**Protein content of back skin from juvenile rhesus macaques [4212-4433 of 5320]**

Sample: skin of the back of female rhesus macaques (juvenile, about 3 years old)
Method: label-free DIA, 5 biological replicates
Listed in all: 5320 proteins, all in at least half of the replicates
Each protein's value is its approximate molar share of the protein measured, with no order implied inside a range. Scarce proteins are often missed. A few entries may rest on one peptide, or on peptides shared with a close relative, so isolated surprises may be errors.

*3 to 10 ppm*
id	description
A0A1D5Q211	
A0A1D5Q2V3	
A0A1D5Q4Q2	
A0A1D5Q629	
A0A1D5Q6P4	
A0A1D5Q6T3	
A0A1D5QAK0	
A0A1D5QH53	
A0A1D5QHX5	
A0A1D5QJG0	
A0A1D5QJJ3	
A0A1D5QK51	
A0A1D5QM80	
A0A1D5QNG0	
A0A1D5QQL8	
A0A1D5QRD4	
A0A1D5QT17	
A0A1D5QUF4	
A0A1D5QUX5	
A0A1D5QV47	
A0A1D5QZW2	
A0A1D5R056	
A0A1D5R1Z9	
A0A1D5R366	
A0A1D5R416	
A0A1D5R5B2	
A0A1D5R6A0	
A0A1D5RC11	
A0A1D5RDC3	
A0A1D5RH23	
A0A1D5RHY2	
AARS2	Alanine--tRNA ligase
ABCA6	ATP binding cassette subfamily A member 6
ABI2	Abl interactor 2
ABR	Active breakpoint cluster region-related protein
AIF1	Allograft inflammatory factor 1
ANKDD1A	Ankyrin repeat and death domain containing 1A
ANXA9	Annexin
AQR	RNA helicase aquarius
ARHGEF17	Rho guanine nucleotide exchange factor 17
ARID1B	AT-rich interaction domain 1B
ATP6AP1	ATPase H+ transporting accessory protein 1
BICDL2	BICD family-like cargo adapter 2
BOP1	Ribosome biogenesis protein BOP1
BRCC3	Lys-63-specific deubiquitinase
C17orf61	Transmembrane protein 256
CALCOCO1	Calcium-binding and coiled-coil domain-containing protein 1
CAMK1	calcium/calmodulin-dependent protein kinase
CAMKK2	calcium/calmodulin-dependent protein kinase
CAPN12	Calpain-12
CCDC80	Coiled-coil domain-containing protein 80
CCL18	C-C motif chemokine
CCND3	Mediator of RNA polymerase II transcription subunit 20
CEP104	Centrosomal protein of 104 kDa
CFHR2	Complement factor H related 5
CIAO2B	Cytosolic iron-sulfur assembly component 2B
CLASP1	Cytoplasmic linker associated protein 1
CLIC2	Chloride intracellular channel protein 2
CLYBL	Citramalyl-CoA lyase, mitochondrial
CNTN1	Contactin-1
COMMD7	COMM domain containing 7
COMMD8	COMM domain containing 8
CUL4B	Cullin-4B
CWC27	Spliceosome-associated protein CWC27 homolog
CYP20A1	Cytochrome P450 family 20 subfamily A member 1
DDX18	ATP-dependent RNA helicase
DHX38	RNA helicase
DOP1B	DOP1 leucine zipper like protein B
DTNBP1	Dystrobrevin binding protein 1
EGK_00602	Cytosolic 5'-nucleotidase 1A
EGK_01803	ADP-ribosylation factor-like protein 8A
EGK_03208	Ethanolamine kinase
EGK_03995	Rabenosyn, RAB effector
EGK_07544	Reversion-inducing cysteine-rich protein with Kazal motifs
EGK_09527	Serine/threonine-protein phosphatase 4 regulatory subunit 1
EGK_09583	Colon cancer-associated protein Mic1
EGK_09800	Putative ribosome-binding factor A, mitochondrial
EGK_11500	TATA element modulatory factor 1 TATA binding domain-containing protein
EGK_13649	Argininosuccinate lyase
EGK_13854	RRM domain-containing protein
EGK_15149	Probable arginine--tRNA ligase, mitochondrial
EGK_16812	long-chain-fatty-acid--CoA ligase
EGK_17013	Rho guanine nucleotide exchange factor 37
EGK_17699	FIST C-domain domain-containing protein
EGK_18995	Armadillo repeat-containing protein 1
EGK_20229	Arylsulfatase D
EIPR1	EARP and GARP complex-interacting protein 1
EXOC3L4	Exocyst complex component 3-like protein 4
EXOSC10	Exosome complex component 10
F6RD69	
F6S3T8	
F6SPJ4	
F6SXG0	
F6SZ50	
F6VE23	
F6W271	
F6W9R6	
F6ZWC6	
F7B194	
F7BM73	
F7C564	
F7ED82	
F7ERK5	
F7F4P7	
F7GTZ5	
F7H531	
F7HHI6	
FAAH2	fatty acid amide hydrolase
FHIT	Bis(5'-adenosyl)-triphosphatase
FNBP4	Formin-binding protein 4
FOXO3	Forkhead box O3
FTSJ3	pre-rRNA processing protein FTSJ3
G3BP2	Ras GTPase-activating protein-binding protein 2
GAB1	GRB2 associated binding protein 1
GDA	Guanine deaminase
GFRA3	GDNF family receptor alpha-3
GLA	Alpha-galactosidase
GNAO1	Guanine nucleotide-binding protein G(o) subunit alpha
GPKOW	G-patch domain and KOW motifs-containing protein
GSK3B	Glycogen synthase kinase-3 beta
H9YWU5	
HABP2	Factor VII-activating protease
HDAC6	Protein deacetylase HDAC6
HECTD1	E3 ubiquitin-protein ligase
HGFAC	Hepatocyte growth factor activator serine protease
IFI16	Interferon gamma inducible protein 16
ITGA2	Integrin alpha-2
ITGA9	Integrin alpha-9
ITGBL1	Integrin beta-like protein 1
ITSN2	Intersectin 2
KRT78	Keratin 78
LEF1	Lymphoid enhancer-binding factor 1
LOC712324	COMM domain containing 4
MAMDC2	MAM domain-containing protein 2
Mamu-DQA1	MHC class II antigen
MANBA	Beta-mannosidase
MAST4	non-specific serine/threonine protein kinase
MBOAT7	Leukocyte receptor cluster member 4
MCAT	Malonyl-CoA-acyl carrier protein transacylase, mitochondrial
MED30	Mediator of RNA polymerase II transcription subunit 30
MKI67	Marker of proliferation Ki-67
MOSPD2	Motile sperm domain-containing protein 2
MPRIP	Myosin phosphatase Rho-interacting protein
MRPL20	Large ribosomal subunit protein bL20m
MRPL47	Large ribosomal subunit protein uL29m
MRTFB	Myocardin related transcription factor B
MTM1	Myotubularin
MTMR6	Myotubularin related protein 6
MYBBP1A	MYB binding protein 1a
NBL1	Neuroblastoma suppressor of tumorigenicity 1
NME7	Nucleoside diphosphate kinase homolog 7
NOP10	H/ACA ribonucleoprotein complex subunit 3
NUFIP2	Nuclear FMR1 interacting protein 2
OGA	Protein O-GlcNAcase
OTUD7B	OTU domain-containing protein 7B
PAAF1	Proteasomal ATPase associated factor 1
PDK2	Protein-serine/threonine kinase
PES1	Pescadillo homolog
PLA2G4A	Phospholipase A2
POLDIP2	Polymerase delta-interacting protein 2
PON2	Paraoxonase
PPP2R1B	Protein phosphatase 2 scaffold subunit Abeta
PPT2	Lysosomal thioesterase PPT2
PROC	Vitamin K-dependent protein C
PROS1	Vitamin K-dependent protein S
PRPF39	Pre-mRNA processing factor 39
PTPN2	Tyrosine-protein phosphatase non-receptor type
PUS7	Pseudouridylate synthase 7 homolog
RAB11FIP5	Rab11 family-interacting protein 5
RAB34	Ras-related protein Rab-34
RAB38	Ras-related protein Rab
RAPH1	Ras association (RalGDS/AF-6) and pleckstrin homology domains 1
RBM12B	RNA-binding protein 12B
RBM15B	Putative RNA-binding protein 15B
RBM27	RNA-binding protein 27
RELCH	RAB11-binding protein RELCH
REPS1	RALBP1 associated Eps domain containing 1
RERG	Ras-related and estrogen-regulated growth inhibitor
RFC4	Replication factor C subunit 4
RHEB	GTP-binding protein Rheb
RIC8A	Synembryn
SDR9C7	Short chain dehydrogenase/reductase family 9C member 7
SGTB	Small glutamine-rich tetratricopeptide repeat-containing protein beta
SHOC2	Leucine-rich repeat protein SHOC-2
SLC1A4	Amino acid transporter
SLC26A2	Sulfate transporter
SLC39A14	Metal cation symporter ZIP14
SMAD4	Mothers against decapentaplegic homolog
SNX21	Sorting nexin family member 21
SNX8	Sorting nexin-8
SPEG	Striated muscle enriched protein kinase
SPG21	Maspardin
SPTLC2	serine C-palmitoyltransferase
STARD9	StAR-related lipid transfer protein 9
STON2	Stonin-2
STRN4	Striatin-4
SUGP1	SURP and G-patch domain-containing protein 1
SYVN1	E3 ubiquitin-protein ligase synoviolin
TAPBP	Tapasin
TBC1D8B	TBC1 domain family member 8B
TFRC	Transferrin receptor protein 1
THBS3	Thrombospondin 3
THOC2	THO complex subunit 2
TPBG	Trophoblast glycoprotein
TRAPPC11	Trafficking protein particle complex subunit 11
TRIP12	E3 ubiquitin-protein ligase
UBE2A	E2 ubiquitin-conjugating enzyme
UBE2G1	Ubiquitin-conjugating enzyme E2 G1
UCKL1	Uridine-cytidine kinase
USE1	Vesicle transport protein USE1
USP15	Ubiquitin carboxyl-terminal hydrolase
VAC14	Protein VAC14 homolog
VPS13A	Vacuolar protein sorting 13 homolog A
VPS37B	VPS37B subunit of ESCRT-I
VPS52	Vacuolar protein sorting-associated protein 52 homolog
VSIG4	V-set and immunoglobulin domain containing 4
VWA8	von Willebrand factor A domain-containing protein 8
WASHC5	WASH complex subunit 5
WFS1	Wolframin
ZC3H14	Zinc finger CCCH domain-containing protein 14
ZFAND2B	AN1-type zinc finger protein 2B
ZNF326	DBIRD complex subunit ZNF326